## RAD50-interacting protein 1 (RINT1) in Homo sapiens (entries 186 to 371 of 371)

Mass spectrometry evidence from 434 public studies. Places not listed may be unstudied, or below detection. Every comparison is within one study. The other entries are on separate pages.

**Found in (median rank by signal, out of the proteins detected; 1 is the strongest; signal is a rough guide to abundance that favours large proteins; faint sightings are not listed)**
- 22Rv1 cells; #3900 of 7300 (1 study)
- PEO1 cells; #3600 of 6300 (1 study)
- neural stem cells; #4200 of 8400 (2 studies, 3700 to 4700)
- bone marrow plasma cells; #3600 of 5900 (1 study)
- SK-MEL-2 cells; #3700 of 6600 (1 study)
- lymphoma cell lines; #4400 of 9100 (1 study)
- CD4+ CAR-T cells; #3300 of 5100 (1 study)
- SK-MEL-28 cells; #4800 of 11000 (1 study)
- A375 cells; #4200 of 8000 (4 studies, 3100 to 4900)
- skin fibroblasts; #4000 of 7300 (2 studies, 2800 to 5100)
- iPSC-derived astrocytes; #3800 of 6800 (3 studies, 3100 to 4600)
- DKFZ-BT40 cells; #3500 of 5600 (1 study)
- A549 cells; #4100 of 7700 (12 studies, middle half 3300 to 4700)
- AML blasts; #3500 of 5800 (2 studies, 3200 to 3900)
- MDA-MB-468 cells; #4200 of 8200 (2 studies, 3000 to 5500)
- ARPE-19 cells; #4300 of 8300 (1 study)
- liver; #3600 of 5800 (6 studies, 1900 to 4500)
- prostate cancer cells; #4600 of 9600 (1 study)
- HPAC cells; #3700 of 6100 (1 study)
- stem cell-derived cerebral organoids; #3500 of 5600 (1 study)
- telencephalic organoids; #3600 of 5900 (1 study)
- HEK293 cells; #4000 of 7200 (24 studies, middle half 3300 to 4700)
- NCI-H1568 cells; #4000 of 7200 (1 study)
- LPS141 cells; #3900 of 6600 (1 study)
- Kasumi-1 cells; #3700 of 5900 (1 study)
- NB1 cells; #4300 of 8300 (2 studies, 3400 to 5200)
- germinal vesicle oocytes; #3700 of 6000 (1 study)
- HepG2 cells; #4300 of 8200 (6 studies, 4000 to 5600)
- SW620 cells; #4100 of 7200 (2 studies, 3700 to 4400)
- lung; #4700 of 9800 (2 studies, 4600 to 4900)
- 2-cell embryo; #3700 of 6100 (1 study)
- iPSC-derived cardiac cells; #4000 of 6800 (1 study)
- double-positive cells; #3600 of 5800 (1 study)
- enteroids; #3800 of 6300 (1 study)
- cerebral cortex; #3600 of 5600 (1 study)
- 1321N1 cells; #5000 of 11000 (1 study)
- iPSC-derived cardiomyocytes; #3900 of 6500 (3 studies, 2200 to 5500)
- HFF-1 cells; #4100 of 7200 (2 studies, 3000 to 5200)
- pancreatic islets; #3700 of 5800 (2 studies, 2700 to 4700)
- hepatocytes; #3500 of 5200 (1 study)
- lentoid bodies; #4500 of 8700 (1 study)
- jejunal enterocytes; #3800 of 6200 (1 study)
- placenta barrier model; #4100 of 7000 (1 study)
- AsPC-1 cells; #4000 of 6700 (1 study)
- cerebral organoids; #4300 of 7700 (2 studies, 4100 to 4400)
- mammary xenograft tumor (Homo sapiens with Mus musculus); #4400 of 8100 (1 study)
- A-498 cells; #4200 of 7400 (1 study)
- prefrontal cortex; #4600 of 8500 (1 study)
- TEX cells; #4100 of 6800 (1 study)
- Merkel cell carcinoma xenograft tumor (Homo sapiens with Mus musculus); #5100 of 11000 (1 study)
- NB4 cells; #3800 of 6000 (1 study)
- exocrine pancreas; #4100 of 6700 (1 study)
- esophagus; #3900 of 6000 (1 study)
- HMC3 cells; #4500 of 8100 (2 studies, 4300 to 4600)
- adrenal gland; #4100 of 6900 (2 studies, 3500 to 4800)
- HUVEC; #4300 of 7500 (4 studies, 3400 to 5200)
- induced pluripotent stem cells; #4400 of 7800 (10 studies, middle half 4000 to 4800)
- cultured breast cell line; #4200 of 6900 (1 study)
- T-ALL cells; #4300 of 7500 (1 study)
- blood outgrowth endothelial cells; #4600 of 8300 (1 study)
- T-REx-293 cells; #4200 of 7100 (2 studies, 2900 to 5600)
- gastric cancer cell lines; #4400 of 7500 (1 study)
- MCF10A cells; #4300 of 7200 (5 studies, 2900 to 5000)
- peripheral blood AML blasts; #3800 of 5500 (1 study)
- neurons; #3800 of 5800 (1 study)
- neural progenitor cells; #4200 of 6700 (2 studies, 3700 to 4600)
- A549 cells (Homo sapiens with Influenza A virus); #4800 of 8800 (2 studies, 4700 to 4800)
- left ventricle; #4000 of 6100 (2 studies, 3000 to 5000)
- UT-7 cells; #3900 of 5900 (1 study)
- PSN1 cells; #4900 of 8900 (1 study)
- NCI-H292 cells; #4000 of 6000 (1 study)
- ME-1 cells; #4000 of 5800 (1 study)
- Mono-Mac-6 cells; #4000 of 6000 (1 study)
- PLB-985 cells; #4000 of 5900 (1 study)
- Jurkat cells; #4600 of 7600 (6 studies, 3100 to 5500)
- jejunal mucosa; #4200 of 6400 (1 study)
- COR-L24 cells; #4800 of 8500 (1 study)
- pancreatic cancer cells; #4400 of 7000 (2 studies, 4000 to 4800)
- PC-3 cells; #4600 of 7500 (5 studies, 3900 to 5400)
- U-87 MG cells; #4700 of 7900 (2 studies, 4200 to 5100)
- OECM-1 cells; #4300 of 6700 (1 study)
- QBI-293 cells; #4400 of 7000 (1 study)
- MM6 cells; #4100 of 5900 (1 study)
- iPSC-derived retinal pigment epithelium; #4600 of 7600 (1 study)
- Ewing sarcoma cells; #4500 of 7300 (1 study)
- Flp-In 293 cells; #4600 of 7700 (1 study)
- HT-29 cells; #5100 of 9100 (3 studies, 4900 to 5300)
- pancreas; #4300 of 6400 (1 study)
- KG-1a cells; #4100 of 6000 (1 study)
- LNCaP cells; #4400 of 6700 (3 studies, 3700 to 5200)
- BE(2)-C cells; #4600 of 7400 (1 study)
- EA.hy926 cells; #4800 of 7900 (2 studies, 4500 to 5100)
- H1299 cells; #4700 of 7500 (2 studies, 4500 to 4900)
- liver sinusoidal endothelial cells; #4500 of 6800 (1 study)
- liver endothelial cells; #5000 of 8400 (1 study)
- brain endothelial cells; #5000 of 8500 (1 study)
- A431 cells; #4900 of 8000 (2 studies, 4700 to 5100)
- cardiac endothelial cells; #5000 of 8400 (1 study)
- cholangiocytes; #4800 of 7500 (1 study)
- CD4+ T cells; #4800 of 7700 (1 study)
- kidney endothelial cells; #5100 of 8500 (1 study)
- aortic endothelial cells; #5100 of 8600 (1 study)
- iPSC-derived dopaminergic neurons; #5200 of 8800 (1 study)
- ovarian tumor; #5100 of 8100 (2 studies, 5000 to 5100)
- HEK293 Flp-In cells; #5200 of 8400 (1 study)
- iPSC-derived astrocytes (Homo sapiens with JC polyomavirus); #4900 of 7600 (1 study)
- SK-N-BE(2) cells; #4900 of 7600 (1 study)
- H441 cells; #5000 of 7700 (2 studies, 4700 to 5200)
- lung endothelial cells; #5200 of 8500 (1 study)
- NCI-H660 cells; #5600 of 9500 (1 study)
- RC-K8 cells; #5100 of 7800 (1 study)
- trophectoderm-like cells; #5400 of 8600 (1 study)
- MEG-01 cells; #5000 of 7300 (2 studies, 4900 to 5000)
- induced neurons; #5100 of 7600 (3 studies, 3300 to 5600)
- embryoid bodies; #5000 of 7200 (1 study)
- microglia; #5000 of 7200 (1 study)
- medulloblastoma; #5000 of 7200 (1 study)
- colon organoids; #5200 of 7500 (1 study)
- PANC-1 cells; #5500 of 8400 (3 studies, 3600 to 5600)
- endothelial colony forming cells; #5600 of 8300 (1 study)
- LP-1 cells; #5500 of 8100 (1 study)
- glioblastoma cells; #5900 of 8700 (2 studies, 5000 to 6900)
- colorectal tumor; #6600 of 10000 (1 study)

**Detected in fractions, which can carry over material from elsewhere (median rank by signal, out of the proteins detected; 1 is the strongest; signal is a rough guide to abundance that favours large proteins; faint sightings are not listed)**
- HEK293T cells, REEP5-positive ER membrane vesicles; #420 of 3700 (1 study)
- SHEP21N cells, membranes; #760 of 3200 (1 study)
- Huh7 cells, cytoplasm; #1300 of 5700 (1 study)
- PC-3 cells, membranes; #1200 of 4600 (1 study)
- IMR-90 cells, insoluble fraction; #1700 of 7300 (1 study)

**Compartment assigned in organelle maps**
- endoplasmic reticulum; liver, HEK293 cells, SGBS adipocytes, iNeurons, A549 cells

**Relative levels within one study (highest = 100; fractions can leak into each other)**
- TT cells 100, SU.86.86 cells 76, KYSE-270 cells 62, COR-L24 cells 37
- SK-MEL-2 cells 100, NCI-H2030 cells 99, Jurkat cells 86, NCI-H1975 cells 85, down to A431 cells 30
- Panc 10.05 cells 100, SW1990 cells 67, MIA PaCa-2 cells 63, HPAC cells 56, down to AsPC-1 cells 48
- MOLM-16 cells 100, K562 cells 80, NOMO-1 cells 37
- fractions of HEK293T cells: REEP5-positive ER membrane vesicles 100, microsomes 17, whole 12
- fractions of HEK293T cells: SEC61b-positive ER membrane vesicles 100, microsomes 32, whole 20

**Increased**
- osteogenic induction for 14 days vs growth medium (day 0), mock control cells, in human ASC/TERT1 adipose-derived mesenchymal stem cells carrying an empty vector: 1.6-fold (n=3)
- Torin plus ATR inhibitor vs Torin alone, in cultured human cells (FamC set): 1.4-fold (n=4)
- Torin plus ATR inhibitor vs Torin alone, in cultured human cells (FamB set): 1.3-fold (n=4)
- FBL knockdown vs scrambled control, 96 h, in cultured human cells: 1.5-fold (n=3)
- BRG1 knockout after 8 months vs early time point, in human HCT116 colorectal cancer cells: 1.3-fold (n=2)
- MG132 vs DMSO in complete medium, in human HEK293T cells: 2.3-fold (n=4)
- HCMV infection (48 h) vs mock, in ZAP knockout cells, in human HFF-1 foreskin fibroblasts: 1.6-fold (n=4)
- ATG12 knockout vs wild type, in human H9 embryonic stem cell-derived induced neurons at day 20 of differentiation: 1.4-fold (n=4)
- day 5 vs day 3 of doxycycline-induced NGN3 differentiation, in human NGN3-inducible iPSC-derived neurons (NGN3m line) differentiated in culture: 1.8-fold (n=3)
- day 7 of differentiation vs day 0 iPSCs, in human Ff-I01 iPSCs differentiated into hepatocyte-like cells in 2D culture: 1.3-fold (n=3)
- day 13 of differentiation vs day 0 iPSCs, in human Ff-I01 iPSCs differentiated into hepatocyte-like cells in 2D culture: 1.6-fold (n=3)
- day 17 of differentiation vs day 0 iPSCs, in human Ff-I01 iPSCs differentiated into hepatocyte-like cells in 2D culture: 2.1-fold (n=2)
- day 21 of differentiation vs day 0 iPSCs, in human Ff-I01 iPSCs differentiated into hepatocyte-like cells in 2D culture: 1.9-fold (n=3)
- chronic BRAF-inhibitor resistant vs parental, both DMSO-treated, in human K029A melanoma cells: 1.4-fold (n=3)
- imatinib-resistant ImR vs parental K562, both drug-free, in human K562 chronic myeloid leukemia cells and their imatinib-resistant derivative ImR: 2.1-fold (n=4)
- MALAT1 knockdown vs negative control, in human LM3 hepatocellular carcinoma cells: quantified only in MALAT1 knockdown (n=3)
- long-term estrogen-deprived (LTED) vs parental, both serum-starved and unstimulated, in human MCF7 breast cancer cells: 1.5-fold (n=3)
- ATG9A knockout vs sgGAL4 control, in human OVCAR-8 ovarian cancer cells: 2.1-fold (n=3)
- day 8 vs day 0 of neuronal induction, 3D culture, in human ReNcell neural stem cells differentiated into neurons: 1.4-fold (n=2)
- day 18 vs day 0 of neuronal induction, 3D culture, in human ReNcell neural stem cells differentiated into neurons: 1.7-fold (n=2)
- palbociclib alone (enlarged) vs palbociclib plus Torin1 for 6 days, in human RPE1 cells arrested in G1 with palbociclib: 1.3-fold (n=3)

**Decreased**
- vemurafenib (24 h) vs untreated, in human A375 melanoma cells: 2-fold (n=3)
- Torin vs DMSO, in cultured human cells (FamC set): 1.5-fold (n=4)
- Torin vs DMSO, in cultured human cells (FamB set): 1.4-fold (n=4)
- day 10 of neuronal differentiation vs undifferentiated iPSCs, in human KOLF2.1J iPSCs differentiated into neurons in culture: 1.8-fold (n=5)
- day 14 of neuronal differentiation vs undifferentiated iPSCs, in human KOLF2.1J iPSCs differentiated into neurons in culture: 1.9-fold (n=5)
- day 21 of neuronal differentiation vs undifferentiated iPSCs, in human KOLF2.1J iPSCs differentiated into neurons in culture: 1.7-fold (n=5)
- day 28 of neuronal differentiation vs undifferentiated iPSCs, in human KOLF2.1J iPSCs differentiated into neurons in culture: 1.8-fold (n=5)
- day 3 vs day 0 of doxycycline-induced NGN3 differentiation, in human NGN3-inducible iPSC-derived neurons (NGN3m line) differentiated in culture: 2.1-fold (n=3)
- PMA vs untreated, in SNORD91A-inactivated cells, in human K562 cells with SNORD91A gene inactivated: 1.5-fold (n=4)
- retinoic acid (7 days) vs vehicle, in human SH-SY5Y neuroblastoma cells: quantified only in vehicle 7 d (n=3)

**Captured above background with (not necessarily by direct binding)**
- E273T envelope pull-down vs control pull-down, in anti-FLAG pull-downs from human HaCaT keratinocytes expressing FLAG-tagged dengue virus envelope protein: quantified only in HaCaT E273T (n=3)
- anti-PDZD8 immunoprecipitation vs no-antibody control, in immunoprecipitates from DSP-crosslinked human HCT116 cells: quantified only in PDZD8 IP (n=3)
- anti-Protrudin immunoprecipitation vs no-antibody control, in immunoprecipitates from DSP-crosslinked human HCT116 cells: quantified only in Protrudin IP (n=3)
- Kir2.1 Δ314-315 mutant BioID vs transmembrane control BioID, in BirA*-FLAG bait BioID streptavidin pull-downs from human Flp-In T-REx 293 cells: 3.1-fold (n=3)
- wild-type GCase pull-down vs empty vector control, in anti-FLAG pull-downs from human Flp-In T-REx HEK293 cells inducibly expressing V5-FLAG-tagged GCase or empty vector: 7.2-fold (n=2)
- E326K GCase pull-down vs empty vector control, in anti-FLAG pull-downs from human Flp-In T-REx HEK293 cells inducibly expressing V5-FLAG-tagged GCase or empty vector: 7.5-fold (n=2)
- L444P GCase pull-down vs empty vector control, in anti-FLAG pull-downs from human Flp-In T-REx HEK293 cells inducibly expressing V5-FLAG-tagged GCase or empty vector: 6.8-fold (n=2)
- PSMA4-BirA* pull-down vs BirA* alone, in streptavidin pull-downs from human HEK293T (Flp-In T-REx 293) cells with tetracycline-induced expression of the biotin ligase BirA*, grown with biotin: 3.1-fold (n=4)
- PSMC2-BirA* pull-down vs BirA* alone, in streptavidin pull-downs from human HEK293T (Flp-In T-REx 293) cells with tetracycline-induced expression of the biotin ligase BirA*, grown with biotin: 6.9-fold (n=4)
- IRE1α-TurboID vs V5-TurboID control, both with tunicamycin, in streptavidin pull-downs of biotinylated proteins from human HMC-1.2 mast cell leukemia cells expressing IRE1α-TurboID vs streptavidin pull-downs of biotinylated proteins from human HMC-1.2 mast cell leukemia cells expressing V5-TurboID: 7-fold (n=3)
- IRE1β-TurboID vs V5-TurboID control, both with tunicamycin, in streptavidin pull-downs of biotinylated proteins from human HMC-1.2 mast cell leukemia cells expressing IRE1β-TurboID vs streptavidin pull-downs of biotinylated proteins from human HMC-1.2 mast cell leukemia cells expressing V5-TurboID: 5.7-fold (n=3)
- mEGFP-SEC22B pull-down vs mEGFP alone pull-down, in GFP-Trap pull-downs from lentivirally transduced human HUVECs: quantified only in SEC22B-GFP (n=3)
- Kv1.3-TurboID fusion pull-down vs non-TurboID control pull-down, in streptavidin pull-downs of biotinylated proteins from human Jurkat T cells: quantified only in Kv1.3-TurboID (n=3)
- GFP-TSPN6 pull-down vs GFP alone, in anti-GFP pull-downs from human MCF-7 cells overexpressing GFP-tagged proteins vs anti-GFP pull-downs from human MCF-7 cells overexpressing GFP: quantified only in GFP-TSPN6 (n=4)
- Flag-UBL3 pull-down vs Flag empty vector, in anti-FLAG pull-downs from human MDA-MB-231 cells: quantified only in Flag-UBL3 (n=3)
- IFNAR1-TurboID vs Lyn11-GFP-TurboID, both with IFN-α2 for 60 min, in streptavidin pull-downs of biotinylated proteins from human MRC-5/hTERT lung fibroblasts expressing TurboID fusions: quantified only in IFNAR1 60 min (n=3)
- TYK2-TurboID vs TurboID-GFP-NES, both with IFN-α2 for 20 min, in streptavidin pull-downs of biotinylated proteins from human MRC-5/hTERT lung fibroblasts expressing TurboID fusions: 6.4-fold (n=3)
- TYK2-TurboID vs TurboID-GFP-NES, both with IFN-α2 for 120 min, in streptavidin pull-downs of biotinylated proteins from human MRC-5/hTERT lung fibroblasts expressing TurboID fusions: 6.2-fold (n=3)

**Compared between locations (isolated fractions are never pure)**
- membrane/organelle fraction vs cytosol, resting cells, in Homo sapiens CD4+ T cells: 5-fold higher (n=3)
- microsomes vs cell lysate, in human HEK293T cells expressing cleavable epitope-tagged SEC61b: 1.5-fold higher (n=3)